== Mock electroporation versus untreated human T cells at 12 hours ==

Cultured T cells from healthy donors were either put through the electroporation procedure without any cargo or left untreated, and collected 12 hours later. The comparison isolates the effect of electroporation itself, the usual way of delivering Cas9 into cells for editing.

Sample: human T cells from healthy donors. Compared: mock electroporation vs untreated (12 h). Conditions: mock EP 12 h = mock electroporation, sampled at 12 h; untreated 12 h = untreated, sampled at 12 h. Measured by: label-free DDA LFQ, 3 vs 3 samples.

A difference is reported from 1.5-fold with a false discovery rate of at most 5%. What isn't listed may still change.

Of 3793 proteins tested, 1 was higher and none lower in “mock EP 12 h” than in “untreated 12 h”.

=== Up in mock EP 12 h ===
gene,factor,replicates agreeing
FOSB,20x,2/2

FosB, an immediate-early AP-1 transcription factor induced by cellular stress, rises; the rise is seen in every electroporated group at 12 hours but not with AAV6 transduction alone. FosB was not detected in one of the three replicates of both the mock-electroporated and the untreated group, so the size of the fold change is uncertain.